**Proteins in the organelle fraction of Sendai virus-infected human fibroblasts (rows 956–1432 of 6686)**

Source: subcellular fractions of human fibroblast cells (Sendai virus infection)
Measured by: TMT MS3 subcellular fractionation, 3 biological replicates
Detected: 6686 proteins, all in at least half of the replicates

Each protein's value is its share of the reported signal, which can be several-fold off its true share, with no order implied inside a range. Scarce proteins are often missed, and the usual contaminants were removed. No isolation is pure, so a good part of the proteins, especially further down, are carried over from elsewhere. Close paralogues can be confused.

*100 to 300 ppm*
gene	protein_id	organism	annotated_in
AAK1	Q2M2I8	Homo sapiens	cell membrane and membrane
ACO1	P21399	Homo sapiens	cytoplasm and cytosol
ACTR1A	P61163	Homo sapiens	cytoplasm and cytoskeleton
ADD1	P35611	Homo sapiens	cytoplasm and cytoskeleton
ADD3	Q9UEY8	Homo sapiens	cytoplasm and cytoskeleton
AFAP1	Q8N556	Homo sapiens	cytoplasm and cytoskeleton
AFG2A	Q8NB90	Homo sapiens	cytoplasm and mitochondrion
AGO2	Q9UKV8	Homo sapiens	cytoplasm and p-body
AHNAK2	Q8IVF2	Homo sapiens	nucleus
ALDOC	P09972	Homo sapiens	
ANO6	Q4KMQ2	Homo sapiens	cell membrane
ANXA11	P50995	Homo sapiens	cytoplasm and melanosome
ANXA7	P20073	Homo sapiens	
AP1M1	Q9BXS5	Homo sapiens	Golgi and cytoplasmic vesicle
AP2S1	P53680	Homo sapiens	cell membrane and membrane
AP3M1	Q9Y2T2	Homo sapiens	Golgi and cytoplasmic vesicle membrane
APPL2	Q8NEU8	Homo sapiens	early endosome membrane and nucleus
ARFGEF1	Q9Y6D6	Homo sapiens	cytoplasm and perinuclear region
ARFGEF2	Q9Y6D5	Homo sapiens	cytoplasm and membrane
ARHGAP1	Q07960	Homo sapiens	cytoplasm
ARHGAP17	Q68EM7	Homo sapiens	membrane and cytoplasm
ARHGAP18	Q8N392	Homo sapiens	cytoplasm
ARHGAP29	Q52LW3	Homo sapiens	
ARHGEF12	Q9NZN5	Homo sapiens	cytoplasm and membrane
ARHGEF7	Q14155	Homo sapiens	cell junction and focal adhesion
ARPC1B	O15143	Homo sapiens	cytoplasm and cytoskeleton
ARSB	P15848	Homo sapiens	lysosome and cell surface
ASAH1	Q13510	Homo sapiens	lysosome and secreted
ATAD3A	Q9NVI7	Homo sapiens	mitochondrion
ATIC	P31939	Homo sapiens	cytoplasm and cytosol
ATP11C	Q8NB49	Homo sapiens	cell membrane and endoplasmic reticulum
ATP12A	P54707	Homo sapiens	apical cell membrane
ATP5PB	P24539	Homo sapiens	mitochondrion
ATP5PF	P18859	Homo sapiens	mitochondrion
ATP5PO	P48047	Homo sapiens	mitochondrion
ATP6V1A	P38606	Homo sapiens	cytoplasm and cytosol
ATP6V1B2	P21281	Homo sapiens	apical cell membrane and melanosome
ATP6V1C1	P21283	Homo sapiens	cytoplasmic vesicle and secretory vesicle
AXL	P30530	Homo sapiens	cell membrane
BAG2	O95816	Homo sapiens	
BICD2	Q8TD16	Homo sapiens	Golgi and cytoplasm
BIRC6	Q9NR09	Homo sapiens	Golgi and endosome
BZW2	Q9Y6E2	Homo sapiens	cytoplasm
CAPN1	P07384	Homo sapiens	cytoplasm and cell membrane
CAPZB	P47756	Homo sapiens	cytoplasm and cytoskeleton
CARS1	P49589	Homo sapiens	cytoplasm
CAT	P04040	Homo sapiens	peroxisome
CC2D1A	Q6P1N0	Homo sapiens	cytoplasm and nucleus
CCDC124	Q96CT7	Homo sapiens	cytoplasm and cytoskeleton
CCNB1	P14635	Homo sapiens	cytoplasm and nucleus
CD2AP	Q9Y5K6	Homo sapiens	cytoplasm and cytoskeleton
CD99	P14209	Homo sapiens	membrane
CDC37	Q16543	Homo sapiens	cytoplasm
CDH13	P55290	Homo sapiens	cell membrane and cytoplasm
CDK5RAP2	Q96SN8	Homo sapiens	cytoplasm and cytoskeleton
CEMIP	Q8WUJ3	Homo sapiens	nucleus and cytoplasm
CEP131	Q9UPN4	Homo sapiens	cytoplasm and cytoskeleton
CEP290	O15078	Homo sapiens	cytoplasm and cytoskeleton
CEP55	Q53EZ4	Homo sapiens	cytoplasm and cytoskeleton
CHCHD3	Q9NX63	Homo sapiens	mitochondrion and cytoplasm
CHD4	Q14839	Homo sapiens	nucleus and cytoplasm
CLCC1	Q96S66	Homo sapiens	endoplasmic reticulum
CLPB	Q9H078	Homo sapiens	mitochondrion
CLUH	O75153	Homo sapiens	cytoplasm and cytoplasmic granule
CNOT10	Q9H9A5	Homo sapiens	cytoplasm and nucleus
CNOT3	O75175	Homo sapiens	cytoplasm and nucleus
COG1	Q8WTW3	Homo sapiens	Golgi
COG2	Q14746	Homo sapiens	Golgi
COL11A1	P12107	Homo sapiens	secreted and extracellular space
COPG2	Q9UBF2	Homo sapiens	cytoplasm and cytosol
CORO1B	Q9BR76	Homo sapiens	cytoplasm and cytoskeleton
COX4I1	P13073	Homo sapiens	mitochondrion
CPOX	P36551	Homo sapiens	mitochondrion
CPT1A	P50416	Homo sapiens	mitochondrion
CPXM2	Q8N436	Homo sapiens	secreted
CSE1L	P55060	Homo sapiens	cytoplasm and nucleus
CSRP1	P21291	Homo sapiens	nucleus
CTNNA2	P26232	Homo sapiens	cell membrane and cytoplasm
CTSC	P53634	Homo sapiens	lysosome
CTSL	P07711	Homo sapiens	lysosome and apical cell membrane
CTTN	Q14247	Homo sapiens	cytoplasm and cytoskeleton
CUL1	Q13616	Homo sapiens	
CUL3	Q13618	Homo sapiens	nucleus and Golgi
CUL4B	Q13620	Homo sapiens	cytoplasm and nucleus
CUL5	Q93034	Homo sapiens	nucleus
CUX1	P39880	Homo sapiens	nucleus
CYB5R1	Q9UHQ9	Homo sapiens	membrane
CYP51A1	Q16850	Homo sapiens	endoplasmic reticulum and microsome membrane
CYRIB	Q9NUQ9	Homo sapiens	membrane and mitochondrion
DAP3	P51398	Homo sapiens	mitochondrion
DBN1	Q16643	Homo sapiens	cytoplasm and cell projection
DCTN2	Q13561	Homo sapiens	cytoplasm and cytoskeleton
DDB1	Q16531	Homo sapiens	cytoplasm and nucleus
DDX46	Q7L014	Homo sapiens	nucleus and cajal body
DDX5	P17844	Homo sapiens	nucleus and nucleolus
DHX15	O43143	Homo sapiens	nucleus and nucleolus
DICER1	Q9UPY3	Homo sapiens	cytoplasm and perinuclear region
DIP2B	Q9P265	Homo sapiens	cell projection and dendrite
DLG1	Q12959	Homo sapiens	cell membrane and basolateral cell membrane
DNAJB11	Q9UBS4	Homo sapiens	endoplasmic reticulum
DNAJB12	Q9NXW2	Homo sapiens	endoplasmic reticulum and nucleus
DNAJC10	Q8IXB1	Homo sapiens	endoplasmic reticulum
DNAJC11	Q9NVH1	Homo sapiens	mitochondrion
DNAJC2	Q99543	Homo sapiens	nucleus and cytoplasm
DNM3	Q9UQ16	Homo sapiens	cytoplasm and cytoskeleton
DNMT1	P26358	Homo sapiens	nucleus
DOCK11	Q5JSL3	Homo sapiens	
DPP4	P27487	Homo sapiens	secreted and cell membrane
DSTN	P60981	Homo sapiens	
DYNC1I2	Q13409	Homo sapiens	cytoplasm and cytoskeleton
DYNC1LI2	O43237	Homo sapiens	cytoplasm and cytoskeleton
EDC3	Q96F86	Homo sapiens	cytoplasm and p-body
EDF1	O60869	Homo sapiens	cytoplasm and nucleus
EEFSEC	P57772	Homo sapiens	cytoplasm and nucleus
EFL1	Q7Z2Z2	Homo sapiens	
EHBP1	Q8NDI1	Homo sapiens	cytoplasm and membrane
EHBP1L1	Q8N3D4	Homo sapiens	endosome
EHD3	Q9NZN3	Homo sapiens	recycling endosome membrane and cell membrane
EIF2B1	Q14232	Homo sapiens	cytoplasm and cytosol
EIF2B3	Q9NR50	Homo sapiens	cytoplasm and cytosol
EIF3J	O75822	Homo sapiens	cytoplasm
EIF3K	Q9UBQ5	Homo sapiens	nucleus and cytoplasm
ELAC2	Q9BQ52	Homo sapiens	mitochondrion and nucleus
ELAVL1	Q15717	Homo sapiens	cytoplasm and nucleus
EML1	O00423	Homo sapiens	cytoplasm and perinuclear region
EML4	Q9HC35	Homo sapiens	cytoplasm and cytoskeleton
EPHX1	P07099	Homo sapiens	microsome membrane and endoplasmic reticulum
EPS15	P42566	Homo sapiens	cytoplasm and cell membrane
ERAP2	Q6P179	Homo sapiens	endoplasmic reticulum
ERGIC3	Q9Y282	Homo sapiens	endoplasmic reticulum and Golgi
ERLEC1	Q96DZ1	Homo sapiens	endoplasmic reticulum
ETFA	P13804	Homo sapiens	mitochondrion
EXOC3	O60645	Homo sapiens	cytoplasm and perinuclear region
FADS2	O95864	Homo sapiens	endoplasmic reticulum
FAF2	Q96CS3	Homo sapiens	cytoplasm and lipid droplet
FAM114A1	Q8IWE2	Homo sapiens	cytoplasm
FAM114A2	Q9NRY5	Homo sapiens	
FAM3C	Q92520	Homo sapiens	secreted and cytoplasmic vesicle
FAM91A1	Q658Y4	Homo sapiens	Golgi and cytoplasmic vesicle
FAM98A	Q8NCA5	Homo sapiens	
FCHO2	Q0JRZ9	Homo sapiens	membrane and clathrin-coated pit
FHL2	Q14192	Homo sapiens	cytoplasm and nucleus
FKBP4	Q02790	Homo sapiens	cytoplasm and cytosol
FKBP7	Q9Y680	Homo sapiens	endoplasmic reticulum
FMC1	Q96HJ9	Homo sapiens	mitochondrion
FMR1	Q06787	Homo sapiens	cytoplasm and cytoplasmic ribonucleoprotein granule
FRYL	O94915	Homo sapiens	
FSTL1	Q12841	Homo sapiens	secreted
FUBP1	Q96AE4	Homo sapiens	nucleus
G6PD	P11413	Homo sapiens	cytoplasm and cytosol
GAK	O14976	Homo sapiens	cytoplasm and perinuclear region
GALNT5	Q7Z7M9	Homo sapiens	Golgi
GALNT6	Q8NCL4	Homo sapiens	Golgi
GALNT7	Q86SF2	Homo sapiens	Golgi
GARS1	P41250	Homo sapiens	cytoplasm and cell projection
GDI2	P50395	Homo sapiens	cytoplasm and membrane
GFPT1	Q06210	Homo sapiens	
GGH	Q92820	Homo sapiens	secreted and extracellular space
GLB1	P16278	Homo sapiens	lysosome and cytoplasm
GMPS	P49915	Homo sapiens	cytoplasm and cytosol
GNA11	P29992	Homo sapiens	cell membrane and cytoplasm
GNA13	Q14344	Homo sapiens	cell membrane and melanosome
GNB2	P62879	Homo sapiens	cytoplasm and perinuclear region
GNG12	Q9UBI6	Homo sapiens	cell membrane
GNPAT	O15228	Homo sapiens	peroxisome
GOLGA1	Q92805	Homo sapiens	Golgi and cytoplasmic vesicle
GOLM2	Q6P4E1	Homo sapiens	membrane
GOLPH3	Q9H4A6	Homo sapiens	Golgi and mitochondrion
GOSR2	O14653	Homo sapiens	Golgi and endoplasmic reticulum
GPC1	P35052	Homo sapiens	cell membrane and endosome
GRSF1	Q12849	Homo sapiens	mitochondrion and cytoplasm
GTF2I	P78347	Homo sapiens	cytoplasm and nucleus
GULP1	Q9UBP9	Homo sapiens	cytoplasm
GYS1	P13807	Homo sapiens	
H2AX	P16104	Homo sapiens	nucleus and chromosome
HABP4	Q5JVS0	Homo sapiens	nucleus and cytoplasm
HADH	Q16836	Homo sapiens	mitochondrion
HEATR1	Q9H583	Homo sapiens	nucleus and nucleolus
HERC2	O95714	Homo sapiens	cytoplasm and cytoskeleton
HERC4	Q5GLZ8	Homo sapiens	cytoplasm and cytosol
HIBADH	P31937	Homo sapiens	mitochondrion
HIP1R	O75146	Homo sapiens	cytoplasm and perinuclear region
HLA-B	P01889	Homo sapiens	cell membrane and endoplasmic reticulum
HMOX2	P30519	Homo sapiens	microsome membrane and endoplasmic reticulum
HNRNPA3	P51991	Homo sapiens	nucleus
HNRNPAB	Q99729	Homo sapiens	nucleus and cytoplasm
HNRNPC	P07910	Homo sapiens	nucleus
HNRNPDL	O14979	Homo sapiens	nucleus and cytoplasm
HOOK3	Q86VS8	Homo sapiens	cytoplasm and cytoskeleton
HSD17B12	Q53GQ0	Homo sapiens	endoplasmic reticulum
HSPA14	Q0VDF9	Homo sapiens	cytoplasm and cytosol
HTRA1	Q92743	Homo sapiens	cell membrane and secreted
ICAM1	P05362	Homo sapiens	membrane
IDH3A	P50213	Homo sapiens	mitochondrion
IDH3B	O43837	Homo sapiens	mitochondrion
IFIT5	Q13325	Homo sapiens	cell projection and ruffle membrane
IL6ST	P40189	Homo sapiens	cell membrane and secreted
ILF2	Q12905	Homo sapiens	nucleus and nucleolus
INF2	Q27J81	Homo sapiens	cytoplasm and perinuclear region
INPPL1	O15357	Homo sapiens	cytoplasm and cytosol
ITCH	Q96J02	Homo sapiens	cell membrane and cytoplasm
ITGA11	Q9UKX5	Homo sapiens	membrane
ITGA4	P13612	Homo sapiens	membrane
ITGB5	P18084	Homo sapiens	cell membrane
ITPR2	Q14571	Homo sapiens	endoplasmic reticulum and cytoplasmic vesicle
ITSN2	Q9NZM3	Homo sapiens	cytoplasm
IVD	P26440	Homo sapiens	mitochondrion
KANK2	Q63ZY3	Homo sapiens	cytoplasm and mitochondrion
KHSRP	Q92945	Homo sapiens	nucleus and cytoplasm
KIDINS220	Q9ULH0	Homo sapiens	membrane and late endosome
KIF15	Q9NS87	Homo sapiens	cytoplasm and cytoskeleton
KIF1B	O60333	Homo sapiens	cytoplasm and cytoskeleton
KIF2A	O00139	Homo sapiens	cytoplasm and cytoskeleton
KLC1	Q07866	Homo sapiens	cell projection and growth cone
LACTB	P83111	Homo sapiens	mitochondrion
LAMP1	P11279	Homo sapiens	lysosome and endosome membrane
LAMTOR1	Q6IAA8	Homo sapiens	lysosome and late endosome membrane
LAP3	P28838	Homo sapiens	cytoplasm
LARP4B	Q92615	Homo sapiens	cytoplasm and cytosol
LMNB1	P20700	Homo sapiens	nucleus
LMNB2	Q03252	Homo sapiens	nucleus
LNPK	Q9C0E8	Homo sapiens	endoplasmic reticulum
LPP	Q93052	Homo sapiens	nucleus and cytoplasm
LRCH3	Q96II8	Homo sapiens	cytoplasm
LRPAP1	P30533	Homo sapiens	rough endoplasmic reticulum lumen and endoplasmic reticulum
LRRC47	Q8N1G4	Homo sapiens	
LRRC8C	Q8TDW0	Homo sapiens	cell membrane and endoplasmic reticulum
LSG1	Q9H089	Homo sapiens	cytoplasm and endoplasmic reticulum
LUM	P51884	Homo sapiens	secreted and extracellular space
LYN	P07948	Homo sapiens	cell membrane and nucleus
M	P17748	Sendai virus	virion and host cytoplasm
M6PR	P20645	Homo sapiens	lysosome
MAGED2	Q9UNF1	Homo sapiens	
MAP1S	Q66K74	Homo sapiens	nucleus and cytoplasm
MAP2K2	P36507	Homo sapiens	cytoplasm and membrane
MAP3K20	Q9NYL2	Homo sapiens	cytoplasm and nucleus
MAP7D3	Q8IWC1	Homo sapiens	cytoplasm and cytoskeleton
MATR3	P43243	Homo sapiens	nucleus
MBNL1	Q9NR56	Homo sapiens	nucleus and cytoplasm
MCAM	P43121	Homo sapiens	membrane
MCM5	P33992	Homo sapiens	nucleus and chromosome
MCM7	P33993	Homo sapiens	nucleus and chromosome
MCU	Q8NE86	Homo sapiens	mitochondrion
MDN1	Q9NU22	Homo sapiens	nucleus and nucleolus
ME2	P23368	Homo sapiens	mitochondrion
MFGE8	Q08431	Homo sapiens	membrane and secreted
MFN2	O95140	Homo sapiens	mitochondrion
MICAL2	O94851	Homo sapiens	nucleus and cytoplasm
MICAL3	Q7RTP6	Homo sapiens	cytoplasm and cell cortex
MICU1	Q9BPX6	Homo sapiens	mitochondrion
MIOS	Q9NXC5	Homo sapiens	lysosome
MMUT	P22033	Homo sapiens	mitochondrion and cytoplasm
MOGS	Q13724	Homo sapiens	endoplasmic reticulum
MOXD1	Q6UVY6	Homo sapiens	endoplasmic reticulum
MRPL12	P52815	Homo sapiens	mitochondrion
MRPL15	Q9P015	Homo sapiens	mitochondrion
MRPL44	Q9H9J2	Homo sapiens	mitochondrion
MRPS22	P82650	Homo sapiens	mitochondrion
MRPS5	P82675	Homo sapiens	mitochondrion
MTMR6	Q9Y217	Homo sapiens	cytoplasm and endoplasmic reticulum
MXRA8	Q9BRK3	Homo sapiens	cell membrane and cell junction
MYBBP1A	Q9BQG0	Homo sapiens	cytoplasm and nucleus
MYH14	Q7Z406	Homo sapiens	
MYO1E	Q12965	Homo sapiens	cytoplasm and cytoskeleton
MYPN	Q86TC9	Homo sapiens	cytoplasm and nucleus
NAP1L1	P55209	Homo sapiens	nucleus and melanosome
NAV3	Q8IVL0	Homo sapiens	nucleus
NCAPG	Q9BPX3	Homo sapiens	nucleus and cytoplasm
NCAPH	Q15003	Homo sapiens	nucleus and cytoplasm
NCEH1	Q6PIU2	Homo sapiens	cell membrane and microsome
NCLN	Q969V3	Homo sapiens	endoplasmic reticulum
NDC80	O14777	Homo sapiens	nucleus and chromosome
NDUFA10	O95299	Homo sapiens	mitochondrion
NDUFA9	Q16795	Homo sapiens	mitochondrion
NDUFS3	O75489	Homo sapiens	mitochondrion
NDUFV2	P19404	Homo sapiens	mitochondrion
NEDD1	Q8NHV4	Homo sapiens	cytoplasm and cytoskeleton
NEK7	Q8TDX7	Homo sapiens	nucleus and cytoplasm
NEMF	O60524	Homo sapiens	cytoplasm and cytosol
NF2	P35240	Homo sapiens	cell projection and filopodium membrane
NIBAN1	Q9BZQ8	Homo sapiens	cytoplasm and membrane
NIPSNAP3A	Q9UFN0	Homo sapiens	cytoplasm and cytosol
NMT2	O60551	Homo sapiens	cytoplasm and membrane
NPC2	P61916	Homo sapiens	secreted and endoplasmic reticulum
NRAS	P01111	Homo sapiens	cell membrane and Golgi
NSDHL	Q15738	Homo sapiens	endoplasmic reticulum and lipid droplet
NSUN2	Q08J23	Homo sapiens	nucleus and nucleolus
NUDC	Q9Y266	Homo sapiens	cytoplasm and cytoskeleton
NUP205	Q92621	Homo sapiens	nucleus and nuclear pore complex
NUP93	Q8N1F7	Homo sapiens	nucleus and nuclear pore complex
NUP98	P52948	Homo sapiens	nucleus and nuclear pore complex
OCRL	Q01968	Homo sapiens	cytoplasmic vesicle and phagosome membrane
OS9	Q13438	Homo sapiens	endoplasmic reticulum
OSBP	P22059	Homo sapiens	cytoplasm and cytosol
P3H2	Q8IVL5	Homo sapiens	endoplasmic reticulum and sarcoplasmic reticulum
PACS1	Q6VY07	Homo sapiens	Golgi
PAFAH1B1	P43034	Homo sapiens	cytoplasm and cytoskeleton
PAICS	P22234	Homo sapiens	
PAK2	Q13177	Homo sapiens	cytoplasm and nucleus
PALLD	Q8WX93	Homo sapiens	cytoplasm and cytoskeleton
PC	P11498	Homo sapiens	mitochondrion
PCBP1	Q15365	Homo sapiens	nucleus and cytoplasm
PCOLCE	Q15113	Homo sapiens	secreted
PDCD11	Q14690	Homo sapiens	nucleus and nucleolus
PDIA5	Q14554	Homo sapiens	endoplasmic reticulum
PDPR	Q8NCN5	Homo sapiens	mitochondrion
PEAK1	Q9H792	Homo sapiens	cytoplasm and cytoskeleton
PFKM	P08237	Homo sapiens	cytoplasm
PGD	P52209	Homo sapiens	cytoplasm
PHLDB2	Q86SQ0	Homo sapiens	cytoplasm and cell cortex
PI4KA	P42356	Homo sapiens	cytoplasm and cell membrane
PIK3C2A	O00443	Homo sapiens	cell membrane and cytoplasmic vesicle
PIK3R4	Q99570	Homo sapiens	late endosome and cytoplasmic vesicle
PLCB1	Q9NQ66	Homo sapiens	nucleus and cytoplasm
PLK1	P53350	Homo sapiens	nucleus and chromosome
PMPCA	Q10713	Homo sapiens	mitochondrion
PMPCB	O75439	Homo sapiens	mitochondrion
POFUT1	Q9H488	Homo sapiens	endoplasmic reticulum
POFUT2	Q9Y2G5	Homo sapiens	endoplasmic reticulum and Golgi
POGLUT1	Q8NBL1	Homo sapiens	endoplasmic reticulum
POLR2A	P24928	Homo sapiens	nucleus and cytoplasm
PPFIA1	Q13136	Homo sapiens	cytoplasm and cell cortex
PPP1CA	P62136	Homo sapiens	cytoplasm and nucleus
PPP1R18	Q6NYC8	Homo sapiens	cytoplasm and cytoskeleton
PPP1R21	Q6ZMI0	Homo sapiens	early endosome
PRDX5	P30044	Homo sapiens	mitochondrion and cytoplasm
PRRC1	Q96M27	Homo sapiens	Golgi and cytoplasm
PRRC2B	Q5JSZ5	Homo sapiens	
PSMA1	P25786	Homo sapiens	cytoplasm and nucleus
PSMC4	P43686	Homo sapiens	cytoplasm and nucleus
PSMC6	P62333	Homo sapiens	cytoplasm and nucleus
PSMD11	O00231	Homo sapiens	nucleus and cytoplasm
PSMD13	Q9UNM6	Homo sapiens	
PTBP1	P26599	Homo sapiens	nucleus
PURA	Q00577	Homo sapiens	nucleus
PYCR1	P32322	Homo sapiens	mitochondrion
PYCR2	Q96C36	Homo sapiens	cytoplasm and mitochondrion
PYGB	P11216	Homo sapiens	
QSOX2	Q6ZRP7	Homo sapiens	membrane and secreted
RAB12	Q6IQ22	Homo sapiens	recycling endosome membrane and lysosome
RAB13	P51153	Homo sapiens	cell membrane and cytoplasmic vesicle membrane
RAB34	Q9BZG1	Homo sapiens	cytoplasm and Golgi
RAB35	Q15286	Homo sapiens	cell membrane and membrane
RAB3GAP1	Q15042	Homo sapiens	cytoplasm and endoplasmic reticulum
RAB5B	P61020	Homo sapiens	cell membrane and early endosome membrane
RABGAP1	Q9Y3P9	Homo sapiens	cytoplasm and cytosol
RACGAP1	Q9H0H5	Homo sapiens	nucleus and cytoplasm
RAD50	Q92878	Homo sapiens	nucleus and chromosome
RAPH1	Q70E73	Homo sapiens	cell membrane and cell projection
RASA2	Q15283	Homo sapiens	cytoplasm and perinuclear region
RASA3	Q14644	Homo sapiens	cell membrane
RBMX	P38159	Homo sapiens	nucleus
RCN3	Q96D15	Homo sapiens	endoplasmic reticulum
REEP5	Q00765	Homo sapiens	endoplasmic reticulum and sarcoplasmic reticulum membrane
RHOA	P61586	Homo sapiens	cell membrane and cytoplasm
RICTOR	Q6R327	Homo sapiens	cell membrane and endoplasmic reticulum
RIGI	O95786	Homo sapiens	cytoplasm and cell projection
RIPK1	Q13546	Homo sapiens	cytoplasm and cell membrane
RMDN1	Q96DB5	Homo sapiens	cytoplasm and cytoskeleton
RPAP3	Q9H6T3	Homo sapiens	
RPL27A	P46776	Homo sapiens	cytoplasm
RPL38	P63173	Homo sapiens	cytoplasm
RPS20	P60866	Homo sapiens	cytoplasm
RPS21	P63220	Homo sapiens	cytoplasm and cytosol
RPS27	P42677	Homo sapiens	cytoplasm and nucleus
RPS4Y1	P22090	Homo sapiens	
RRAS	P10301	Homo sapiens	cell membrane
RTN3	O95197	Homo sapiens	endoplasmic reticulum and Golgi
RUFY1	Q96T51	Homo sapiens	early endosome membrane
RUVBL1	Q9Y265	Homo sapiens	nucleus and nucleoplasm
RUVBL2	Q9Y230	Homo sapiens	nucleus and nucleoplasm
SAMD9L	Q8IVG5	Homo sapiens	early endosome and mitochondrion
SBF1	O95248	Homo sapiens	cytoplasm and perinuclear region
SCCPDH	Q8NBX0	Homo sapiens	
SCRIB	Q14160	Homo sapiens	cell membrane and cell junction
SCUBE3	Q8IX30	Homo sapiens	secreted and cell surface
SCYL1	Q96KG9	Homo sapiens	cytoplasm and cytoskeleton
SCYL2	Q6P3W7	Homo sapiens	cytoplasmic vesicle and clathrin-coated vesicle
SDHB	P21912	Homo sapiens	mitochondrion
SEC16A	O15027	Homo sapiens	endoplasmic reticulum and Golgi
SEC23B	Q15437	Homo sapiens	cytoplasmic vesicle and copii-coated vesicle membrane
SEC61A1	P61619	Homo sapiens	endoplasmic reticulum
SEL1L	Q9UBV2	Homo sapiens	endoplasmic reticulum
SEPTIN10	Q9P0V9	Homo sapiens	cytoplasm and cytoskeleton
SEPTIN8	Q92599	Homo sapiens	cytoplasm and cytoskeleton
SF3B1	O75533	Homo sapiens	nucleus
SF3B2	Q13435	Homo sapiens	nucleus
SF3B3	Q15393	Homo sapiens	nucleus
SFRP1	Q8N474	Homo sapiens	secreted
SFXN1	Q9H9B4	Homo sapiens	mitochondrion
SGPL1	O95470	Homo sapiens	endoplasmic reticulum
SH3PXD2A	Q5TCZ1	Homo sapiens	cytoplasm and cell projection
SLAIN2	Q9P270	Homo sapiens	cytoplasm and cytoskeleton
SLC12A4	Q9UP95	Homo sapiens	cell membrane
SLC12A6	Q9UHW9	Homo sapiens	cell membrane and basolateral cell membrane
SLC25A1	P53007	Homo sapiens	mitochondrion
SLC25A11	Q02978	Homo sapiens	mitochondrion
SLC25A12	O75746	Homo sapiens	mitochondrion
SLC25A13	Q9UJS0	Homo sapiens	mitochondrion
SLC38A10	Q9HBR0	Homo sapiens	membrane
SMARCA1	P28370	Homo sapiens	nucleus and chromosome
SMCHD1	A6NHR9	Homo sapiens	chromosome
SMTN	P53814	Homo sapiens	cytoplasm and cytoskeleton
SNAP23	O00161	Homo sapiens	cell membrane and synapse
SNTB2	Q13425	Homo sapiens	membrane and cytoplasmic vesicle
SNX18	Q96RF0	Homo sapiens	endomembrane system and endosome membrane
SNX2	O60749	Homo sapiens	early endosome membrane and cell projection
SNX27	Q96L92	Homo sapiens	early endosome membrane and cytoplasm
SNX29	Q8TEQ0	Homo sapiens	
SNX3	O60493	Homo sapiens	early endosome and cytoplasmic vesicle
SNX5	Q9Y5X3	Homo sapiens	endosome and early endosome
SPAG5	Q96R06	Homo sapiens	cytoplasm and cytoskeleton
SPARC	P09486	Homo sapiens	secreted and extracellular space
SPART	Q8N0X7	Homo sapiens	cytoplasm and midbody
SRPK1	Q96SB4	Homo sapiens	cytoplasm and nucleus
SRPK2	P78362	Homo sapiens	cytoplasm and nucleus
SRPRB	Q9Y5M8	Homo sapiens	endoplasmic reticulum
SSBP1	Q04837	Homo sapiens	mitochondrion
STAM	Q92783	Homo sapiens	cytoplasm and early endosome membrane
STAM2	O75886	Homo sapiens	cytoplasm and early endosome membrane
STAU2	Q9NUL3	Homo sapiens	cytoplasm and nucleus
STIM1	Q13586	Homo sapiens	cell membrane and endoplasmic reticulum
STOML2	Q9UJZ1	Homo sapiens	cell membrane and mitochondrion
STRAP	Q9Y3F4	Homo sapiens	cytoplasm and nucleus
STT3B	Q8TCJ2	Homo sapiens	endoplasmic reticulum
STX5	Q13190	Homo sapiens	endoplasmic reticulum and Golgi
SUB1	P53999	Homo sapiens	nucleus
SUCLG1	P53597	Homo sapiens	mitochondrion
SVIL	O95425	Homo sapiens	cell membrane and cytoplasm
SWAP70	Q9UH65	Homo sapiens	cytoplasm and cell membrane
TACC1	O75410	Homo sapiens	cytoplasm and nucleus
TAOK1	Q7L7X3	Homo sapiens	cytoplasm
TARS1	P26639	Homo sapiens	cytoplasm
TBC1D10B	Q4KMP7	Homo sapiens	cytoplasm and cell membrane
TBL2	Q9Y4P3	Homo sapiens	
TGFBI	Q15582	Homo sapiens	secreted and extracellular space
THBS2	P35442	Homo sapiens	
TICAM2	Q86XR7	Homo sapiens	cytoplasm and Golgi
TIMP3	P35625	Homo sapiens	secreted and extracellular space
TM9SF2	Q99805	Homo sapiens	endosome membrane and Golgi
TM9SF4	Q92544	Homo sapiens	membrane and Golgi
TMEM87A	Q8NBN3	Homo sapiens	cell membrane and Golgi
TNFAIP2	Q03169	Homo sapiens	
TNS3	Q68CZ2	Homo sapiens	cell junction and focal adhesion
TOR1AIP2	Q8NFQ8	Homo sapiens	endoplasmic reticulum and nucleus
TPD52L2	O43399	Homo sapiens	
TPM4	P67936	Homo sapiens	cytoplasm and cytoskeleton
TRAPPC11	Q7Z392	Homo sapiens	Golgi
TRAPPC8	Q9Y2L5	Homo sapiens	Golgi
TRIM28	Q13263	Homo sapiens	nucleus
TRIM56	Q9BRZ2	Homo sapiens	cytoplasm
TRIP12	Q14669	Homo sapiens	nucleus and nucleoplasm
TRIP4	Q15650	Homo sapiens	nucleus and cytoplasm
TTF2	Q9UNY4	Homo sapiens	cytoplasm and nucleus
TXLNG	Q9NUQ3	Homo sapiens	nucleus and cytoplasm
TXNDC12	O95881	Homo sapiens	endoplasmic reticulum
UBA6	A0AVT1	Homo sapiens	
UBXN4	Q92575	Homo sapiens	endoplasmic reticulum and nucleus
UGGT2	Q9NYU1	Homo sapiens	endoplasmic reticulum
UNC45A	Q9H3U1	Homo sapiens	cytoplasm and perinuclear region
UQCRFS1P1	P0C7P4	Homo sapiens	membrane
USP47	Q96K76	Homo sapiens	cytoplasm
USP5	P45974	Homo sapiens	cytoplasm and stress granule
USP8	P40818	Homo sapiens	cytoplasm and nucleus
VAMP7	P51809	Homo sapiens	cytoplasmic vesicle and secretory vesicle membrane
VPS26A	O75436	Homo sapiens	cytoplasm and endosome membrane
VPS50	Q96JG6	Homo sapiens	recycling endosome and membrane
VWA8	A3KMH1	Homo sapiens	mitochondrion and peroxisome
WASF2	Q9Y6W5	Homo sapiens	cytoplasm and cytoskeleton
WDFY1	Q8IWB7	Homo sapiens	early endosome
WNK1	Q9H4A3	Homo sapiens	cytoplasm and nucleus
YBX3	P16989	Homo sapiens	cytoplasm and nucleus
YES1	P07947	Homo sapiens	cell membrane and cytoplasm
YME1L1	Q96TA2	Homo sapiens	mitochondrion
YTHDC2	Q9H6S0	Homo sapiens	cytoplasm and perinuclear region
YTHDF2	Q9Y5A9	Homo sapiens	cytoplasm and cytosol
ZNF598	Q86UK7	Homo sapiens	cytoplasm and cytosol